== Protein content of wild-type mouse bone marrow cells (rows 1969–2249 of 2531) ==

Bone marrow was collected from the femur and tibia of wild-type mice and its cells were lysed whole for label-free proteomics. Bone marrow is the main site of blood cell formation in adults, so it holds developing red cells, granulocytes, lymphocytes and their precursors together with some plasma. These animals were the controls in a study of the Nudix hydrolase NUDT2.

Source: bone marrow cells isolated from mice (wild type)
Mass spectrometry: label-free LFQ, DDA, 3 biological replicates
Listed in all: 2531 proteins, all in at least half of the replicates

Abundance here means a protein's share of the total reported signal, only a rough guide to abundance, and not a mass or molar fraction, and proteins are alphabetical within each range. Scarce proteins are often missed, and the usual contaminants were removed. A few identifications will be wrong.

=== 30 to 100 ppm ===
Gene name,Accession,Protein name
Aaas,P58742,Aladin
Abhd16a,Q9Z1Q2,Phosphatidylserine lipase ABHD16A
Abraxas2,Q3TCJ1,BRISC complex subunit Abraxas 2
Acaca,Q5SWU9,Acetyl-CoA carboxylase 1
Acap1,Q8K2H4,"Arf-GAP with coiled-coil, ANK repeat and PH domain-containing protein 1"
Add3,Q9QYB5,Gamma-adducin
Adrm1,Q9JKV1,Proteasomal ubiquitin receptor ADRM1
Afg3l2,Q8JZQ2,Mitochondrial inner membrane m-AAA protease component AFG3L2
Ahctf1,Q8CJF7,Protein ELYS
Akap12,Q9WTQ5,A-kinase anchor protein 12
Akr7a2,Q8CG76,Aflatoxin B1 aldehyde reductase member 2
Aldh1a2,Q62148,Retinal dehydrogenase 2
Alox12,P39655,Polyunsaturated fatty acid lipoxygenase ALOX12
Alpl,P09242,"Alkaline phosphatase, tissue-nonspecific isozyme"
Ap1g2,O88512,AP-1 complex subunit gamma-like 2
Apobr,Q8VBT6,Apolipoprotein B receptor
Appl1,Q8K3H0,DCC-interacting protein 13-alpha
Aqr,Q8CFQ3,RNA helicase aquarius
Arfgef2,A2A5R2,Brefeldin A-inhibited guanine nucleotide-exchange protein 2
Arglu1,Q3UL36,Arginine and glutamate-rich protein 1
Armc8,Q9DBR3,Armadillo repeat-containing protein 8
Atg7,Q9D906,Ubiquitin-like modifier-activating enzyme ATG7
Atp1a3,Q6PIC6,Sodium/potassium-transporting ATPase subunit alpha-3
Atp1b1,P14094,Sodium/potassium-transporting ATPase subunit beta-1
Atp6v0a1,Q9Z1G4,V-type proton ATPase 116 kDa subunit a 1
Atrx,Q61687,Transcriptional regulator ATRX
Bag2,Q91YN9,BAG family molecular chaperone regulator 2
Basp1,Q91XV3,Brain acid soluble protein 1
Baz1a,O88379,Bromodomain adjacent to zinc finger domain protein 1A
Birc6,O88738,Dual E2 ubiquitin-conjugating enzyme/E3 ubiquitin-protein ligase BIRC6
Btaf1,E9QAE3,B-TFIID TATA-box binding protein associated factor 1
C5ar1,P30993,C5a anaphylatoxin chemotactic receptor 1
Cald1,Q8VCQ8,Caldesmon 1
Camk2g,Q923T9,Calcium/calmodulin-dependent protein kinase type II subunit gamma
Capn2,O08529,Calpain-2 catalytic subunit
Cc2d1b,Q8BRN9,Coiled-coil and C2 domain-containing protein 1B
Ccndbp1,Q3TVC7,Cyclin-D1-binding protein 1
Cd2bp2,Q9CWK3,CD2 antigen cytoplasmic tail-binding protein 2
Cd9,P40240,CD9 antigen
Cdk11b,P24788,Cyclin-dependent kinase 11B
Cdkn2aip,Q8BI72,CDKN2A-interacting protein
Ceacam1/Ceacam2,P31809,Cell adhesion molecule CEACAM1
Ces1c,P23953,Carboxylesterase 1C
Cfp,P11680,Properdin
Cggbp1,Q8BHG9,CGG triplet repeat-binding protein 1
Chad,O55226,Chondroadherin
Chmp5,Q9D7S9,Charged multivesicular body protein 5
Clasp1,A0A087WQF1,CLIP-associating protein 1
Clint1,Q99KN9,Clathrin interactor 1
Clptm1,Q8VBZ3,Putative lipid scramblase CLPTM1
Cluh,Q5SW19,Clustered mitochondria protein homolog
Col2a1,P28481,Collagen alpha-1(II) chain
Comt,O88587,Catechol O-methyltransferase
Cope,O89079,Coatomer subunit epsilon
Coq9,Q8K1Z0,"Ubiquinone biosynthesis protein COQ9, mitochondrial"
Cp,Q61147,Ceruloplasmin
Cpsf1,Q9EPU4,Cleavage and polyadenylation specificity factor subunit 1
Crat,P47934,Carnitine O-acetyltransferase
Crkl,P47941,Crk-like protein
Cstf1,Q99LC2,Cleavage stimulation factor subunit 1
Cul1,Q9WTX6,Cullin-1
Dbr1,Q923B1,Lariat debranching enzyme
Dctn4,Q8CBY8,Dynactin subunit 4
Ddx27,Q921N6,Probable ATP-dependent RNA helicase DDX27
Def6,Q8C2K1,Differentially expressed in FDCP 6
Dhx29,Q6PGC1,ATP-dependent RNA helicase DHX29
Dnajc7,Q9QYI3,DnaJ homolog subfamily C member 7
Dok3,Q9QZK7,Docking protein 3
Dpm3,Q9D1Q4,Dolichol-phosphate mannosyltransferase subunit 3
Dusp3,Q9D7X3,Dual specificity protein phosphatase 3
Dync1li2,Q6PDL0,Cytoplasmic dynein 1 light intermediate chain 2
Dynlt1,P51807,Dynein light chain Tctex-type 1
Ebna1bp2,Q9D903,Probable rRNA-processing protein EBP2
Ech1,O35459,"Delta(3,5)-Delta(2,4)-dienoyl-CoA isomerase, mitochondrial"
Eefsec,Q9JHW4,Selenocysteine-specific elongation factor
Ehbp1l1,Q99MS7,EH domain-binding protein 1-like protein 1
Eloa,Q8CB77,Elongin-A
Elp1,Q7TT37,Elongator complex protein 1
Emc2,Q9CRD2,ER membrane protein complex subunit 2
Eml4,Q3UMY5,Echinoderm microtubule-associated protein-like 4
Ercc6l,Q8BHK9,DNA excision repair protein ERCC-6-like
Fgd3,O88842,"FYVE, RhoGEF and PH domain-containing protein 3"
Fnbp1,Q80TY0,Formin-binding protein 1
G3bp2,P97379,Ras GTPase-activating protein-binding protein 2
Gak,Q99KY4,Cyclin-G-associated kinase
Gatad2a,Q8CHY6,Transcriptional repressor p66 alpha
Gbe1,Q9D6Y9,"1,4-alpha-glucan-branching enzyme"
Gemin5,Q8BX17,Gem-associated protein 5
Gfm1,Q8K0D5,"Elongation factor G, mitochondrial"
Ggt5,Q9Z2A9,Glutathione hydrolase 5 proenzyme
Gmfb,Q9CQI3,Glia maturation factor beta
Gpd1,P13707,"Glycerol-3-phosphate dehydrogenase [NAD(+)], cytoplasmic"
Gripap1,Q8VD04,GRIP1-associated protein 1
Grk6,O70293,G protein-coupled receptor kinase 6
Gtf2i,Q9ESZ8,General transcription factor II-I
Hadh,Q61425,"Hydroxyacyl-coenzyme A dehydrogenase, mitochondrial"
Hdac2,P70288,Histone deacetylase 2
Heatr1,G3X9B1,HEAT repeat-containing protein 1
Hsd17b8,P50171,(3R)-3-hydroxyacyl-CoA dehydrogenase
Hsdl2,Q2TPA8,Hydroxysteroid dehydrogenase-like protein 2
Iah1,Q9DB29,Isoamyl acetate-hydrolyzing esterase 1 homolog
Ipo9,Q91YE6,Importin-9
Irf8,P23611,Interferon regulatory factor 8
Isca2,Q9DCB8,"Iron-sulfur cluster assembly 2 homolog, mitochondrial"
Isg20,Q9JL16,Interferon-stimulated gene 20 kDa protein
Itga2,Q62469,Integrin alpha-2
Jak1,P52332,Tyrosine-protein kinase JAK1
Kng1,O08677,Kininogen-1
Larp7,Q05CL8,La-related protein 7
Lpcat1,Q3TFD2,Lysophosphatidylcholine acyltransferase 1
Lpcat3,Q91V01,Lysophospholipid acyltransferase 5
Lrpap1,P55302,Alpha-2-macroglobulin receptor-associated protein
Lrrc40,Q9CRC8,Leucine-rich repeat-containing protein 40
Lyar,Q08288,Cell growth-regulating nucleolar protein
Man2b2,O54782,Epididymis-specific alpha-mannosidase
Map1lc3b,Q9CQV6,Microtubule-associated protein 1 light chain 3 beta
Map1s,Q8C052,Microtubule-associated protein 1S
Mavs,Q8VCF0,Mitochondrial antiviral-signaling protein
Mbd3,Q9Z2D8,Methyl-CpG-binding domain protein 3
Mccc1,Q99MR8,"Methylcrotonoyl-CoA carboxylase subunit alpha, mitochondrial"
Mcmbp,Q8R3C0,Mini-chromosome maintenance complex-binding protein
Mcts1,Q9DB27,Malignant T-cell-amplified sequence 1
Memo1,Q91VH6,Protein MEMO1
Mmut,P16332,"Methylmalonyl-CoA mutase, mitochondrial"
Mndal,D0QMC3,Myeloid cell nuclear differentiation antigen-like protein
Mon2,Q80TL7,Protein MON2 homolog
Mrpl19,Q9D338,Large ribosomal subunit protein bL19m
Mrpl28,Q9D1B9,Large ribosomal subunit protein bL28m
Mtmr3,Q8K296,"Phosphatidylinositol-3,5-bisphosphate 3-phosphatase MTMR3"
Mtx1,P47802,Metaxin-1
Mybpc1,Q6P6L5,"Myosin-binding protein C, slow-type"
Myl3,P09542,Myosin light chain 3
Myo18a,Q9JMH9,Unconventional myosin-XVIIIa
Nadk,P58058,NAD kinase
Nae1,Q8VBW6,NEDD8-activating enzyme E1 regulatory subunit
Nat10,Q8K224,RNA cytidine acetyltransferase
Nbeal2,Q6ZQA0,Neurobeachin-like protein 2
Ncln,Q8VCM8,BOS complex subunit NCLN
Nelfb,Q8C4Y3,Negative elongation factor B
Nfkb1,P25799,Nuclear factor NF-kappa-B p105 subunit
Nhlrc2,Q8BZW8,NHL repeat-containing protein 2
Nhp2,Q9CRB2,H/ACA ribonucleoprotein complex subunit 2
Nle1,Q8VEJ4,Notchless protein homolog 1
Nucb2,P81117,Nucleobindin-2
Nup214,Q80U93,Nuclear pore complex protein Nup214
Oas3,Q8VI93,2'-5'-oligoadenylate synthase 3
Olfml2b,Q3V1G4,Olfactomedin-like protein 2B
Osgep,Q8BWU5,tRNA N6-adenosine threonylcarbamoyltransferase
Oxsm,Q9D404,"3-oxoacyl-[acyl-carrier-protein] synthase, mitochondrial"
Papola,Q61183,Poly(A) polymerase alpha
Pcca,Q91ZA3,"Propionyl-CoA carboxylase alpha chain, mitochondrial"
Pcmt1,P23506,Protein-L-isoaspartate(D-aspartate) O-methyltransferase
Pdcd11,Q6NS46,Protein RRP5 homolog
Pde12,Q3TIU4,"2',5'-phosphodiesterase 12"
Pdlim5,Q8CI51,PDZ and LIM domain protein 5
Pdpk1,Q9Z2A0,3-phosphoinositide-dependent protein kinase 1
Pelp1,Q9DBD5,"Proline-, glutamic acid- and leucine-rich protein 1"
Pex5,O09012,Peroxisomal targeting signal 1 receptor
Pin1,Q9QUR7,Peptidyl-prolyl cis-trans isomerase NIMA-interacting 1
Pola2,P33611,DNA polymerase alpha subunit B
Pold2,O35654,DNA polymerase delta subunit 2
Polr2c,P97760,DNA-directed RNA polymerase II subunit RPB3
Ppih,Q9D868,Peptidyl-prolyl cis-trans isomerase H
Ppil4,Q9CXG3,Peptidyl-prolyl cis-trans isomerase-like 4
Ppp4r3a,Q6P2K6,Serine/threonine-protein phosphatase 4 regulatory subunit 3A
Ppwd1,Q8CEC6,Peptidylprolyl isomerase domain and WD repeat-containing protein 1
Prkar2b,P31324,cAMP-dependent protein kinase type II-beta regulatory subunit
Prkcb,P68404,Protein kinase C beta type
Prkd2,Q8BZ03,Serine/threonine-protein kinase D2
Prpf3,Q922U1,U4/U6 small nuclear ribonucleoprotein Prp3
Prpsap2,Q8R574,Phosphoribosyl pyrophosphate synthase-associated protein 2
Prrc2a,Q7TSC1,Protein PRRC2A
Prxl2b,Q9DB60,Prostamide/prostaglandin F synthase
Psmg2,Q9EST4,Proteasome assembly chaperone 2
Ptk2b,Q9QVP9,Protein-tyrosine kinase 2-beta
Ptpn12,P35831,Tyrosine-protein phosphatase non-receptor type 12
Ptpn18,Q3V441,"Protein tyrosine phosphatase, non-receptor type 18"
Ptpn7,Q8BUM3,Tyrosine-protein phosphatase non-receptor type 7
Pts,Q9R1Z7,6-pyruvoyl tetrahydrobiopterin synthase
Pym1,Q8CHP5,Partner of Y14 and mago
QNG1,G3X8U3,Queuosine 5'-phosphate N-glycosylase/hydrolase
Rad50,P70388,DNA repair protein RAD50
Rae1,Q8C570,mRNA export factor
Rap1gds1,E9Q912,Rap1 GTPase-GDP dissociation stimulator 1
Rasa3,Q60790,Ras GTPase-activating protein 3
Rbl1,Q64701,Retinoblastoma-like protein 1
Rfc1,P35601,Replication factor C subunit 1
Rgs10,Q9CQE5,Regulator of G-protein signaling 10
Rgs19,Q9CX84,Regulator of G-protein signaling 19
Ripk1,Q60855,Receptor-interacting serine/threonine-protein kinase 1
Rnaseh2c,Q9CQ18,Ribonuclease H2 subunit C
Rnf114,Q9ET26,E3 ubiquitin-protein ligase RNF114
Rock2,P70336,Rho-associated protein kinase 2
Rraga/Rragb,Q80X95,Ras-related GTP-binding protein A
Sart1,Q9Z315,U4/U6.U5 tri-snRNP-associated protein 1
Sash3,Q8K352,SAM and SH3 domain-containing protein 3
Sec13,Q9D1M0,Protein SEC13 homolog
Sema4a,Q62178,Semaphorin-4A
Sh3gl1,Q62419,Endophilin-A2
Sh3glb2,Q8R3V5,Endophilin-B2
Slc35b2,Q91ZN5,Adenosine 3'-phospho 5'-phosphosulfate transporter 1
Slc44a2,Q8BY89,Choline transporter-like protein 2
Slirp,Q9D8T7,"SRA stem-loop-interacting RNA-binding protein, mitochondrial"
Smad2,Q62432,Mothers against decapentaplegic homolog 2
Smap1,Q91VZ6,Stromal membrane-associated protein 1
Smpdl3a,P70158,Cyclic GMP-AMP phosphodiesterase SMPDL3A
Snf8,Q9CZ28,Vacuolar-sorting protein SNF8
Snx9,Q91VH2,Sorting nexin-9
Son,Q9QX47,Protein SON
Spcs2,Q9CYN2,Signal peptidase complex subunit 2
Sphk1,Q8CI15,Sphingosine kinase 1
Sptlc2,P97363,Serine palmitoyltransferase 2
Srl,Q7TQ48,Sarcalumenin
Srp19,Q9D104,Signal recognition particle 19 kDa protein
Srrm1,Q52KI8,Serine/arginine repetitive matrix protein 1
Srrm2,Q8BTI8,Serine/arginine repetitive matrix protein 2
Srsf10,Q9R0U0,Serine/arginine-rich splicing factor 10
Stard10,Q9JMD3,START domain-containing protein 10
Stk26,Q99JT2,Serine/threonine-protein kinase 26
Stk38,Q91VJ4,Serine/threonine-protein kinase 38
Stub1,Q9WUD1,E3 ubiquitin-protein ligase CHIP
Supt6h,Q62383,Transcription elongation factor SPT6
Sympk,Q80X82,Symplekin
Tapt1,Q4VBD2,Transmembrane anterior posterior transformation protein 1
Tbc1d10b,Q8BHL3,TBC1 domain family member 10B
Tbl3,Q8C4J7,Transducin beta-like protein 3
Tfam,P40630,"Transcription factor A, mitochondrial"
Thoc6,Q5U4D9,THO complex subunit 6 homolog
Timm8b,P62077,Mitochondrial import inner membrane translocase subunit Tim8 B
Tmed2,Q9R0Q3,Transmembrane emp24 domain-containing protein 2
Tmed5,Q9CXE7,Transmembrane emp24 domain-containing protein 5
Tmed7,D3YZZ5,Transmembrane emp24 domain-containing protein 7
Tnfaip8,Q921Z5,Tumor necrosis factor alpha-induced protein 8
Tnpo3,Q6P2B1,Transportin-3
Tom1,O88746,Target of Myb1 membrane trafficking protein
Trappc11,B2RXC1,Trafficking protein particle complex subunit 11
Tubb2a/Tubb2b,Q7TMM9,Tubulin beta-2A chain
Uap1,Q91YN5,UDP-N-acetylhexosamine pyrophosphorylase
Uba6,Q8C7R4,Ubiquitin-like modifier-activating enzyme 6
Ubac1,Q8VDI7,Ubiquitin-associated domain-containing protein 1
Ubash3a,Q3V3E1,Ubiquitin-associated and SH3 domain-containing protein A
Ubqln2,Q9QZM0,Ubiquilin-2
Ufm1,P61961,Ubiquitin-fold modifier 1
Unc13d,B2RUP2,Protein unc-13 homolog D
Usp24,B1AY13,Ubiquitin carboxyl-terminal hydrolase 24
Usp25,P57080,Ubiquitin carboxyl-terminal hydrolase 25
Usp47,Q8BY87,Ubiquitin carboxyl-terminal hydrolase 47
Vps26b,Q8C0E2,Vacuolar protein sorting-associated protein 26B
Vrk3,Q8K3G5,Serine/threonine-protein kinase VRK3
Washc5,Q8C2E7,WASH complex subunit 5
Wdr77,Q99J09,Methylosome protein WDR77
Wdr82,Q8BFQ4,WD repeat-containing protein 82
Yme1l1,O88967,ATP-dependent zinc metalloprotease YME1L1
Ythdf2,Q91YT7,YTH domain-containing family protein 2
Zc3h18,Q0P678,Zinc finger CCCH domain-containing protein 18
Zc3hav1,Q3UPF5,Zinc finger CCCH-type antiviral protein 1
Zfand6,Q9DCH6,AN1-type zinc finger protein 6
Zzef1,Q5SSH7,Zinc finger ZZ-type and EF-hand domain-containing protein 1

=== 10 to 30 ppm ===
Gene name,Accession,Protein name
Asl,Q91YI0,Argininosuccinate lyase
Atl2,Q6PA06,Atlastin-2
Bacc1,Q9DCT6,BPTF-associated chromatin complex component 1
Colgalt1,Q8K297,Procollagen galactosyltransferase 1
E2f4,Q8R0K9,Transcription factor E2F4
Gga1,Q8R0H9,ADP-ribosylation factor-binding protein GGA1
Gigyf2,Q6Y7W8,GRB10-interacting GYF protein 2
Gpc1,Q9QZF2,Glypican-1
Kel,Q9EQF2,Kell blood group glycoprotein homolog
Ktn1,F8VQC7,Kinectin
Lancl2,Q9JJK2,LanC-like protein 2
Map2k2,Q63932,Dual specificity mitogen-activated protein kinase kinase 2
Noc2l,Q9WV70,Nucleolar complex protein 2 homolog
Nup85,Q8R480,Nuclear pore complex protein Nup85
Ociad1,Q9CRD0,OCIA domain-containing protein 1
Prune1,Q8BIW1,Exopolyphosphatase PRUNE1
Psph,Q99LS3,Phosphoserine phosphatase
Rrp9,Q91WM3,U3 small nucleolar RNA-interacting protein 2
Scamp3,O35609,Secretory carrier-associated membrane protein 3
Skic8,Q9ERF3,Superkiller complex protein 8
Slfn1,Q9Z0I7,Schlafen family member 1
Ube2h,P62257,Ubiquitin-conjugating enzyme E2 H
Wdr26,Q8C6G8,WD repeat-containing protein 26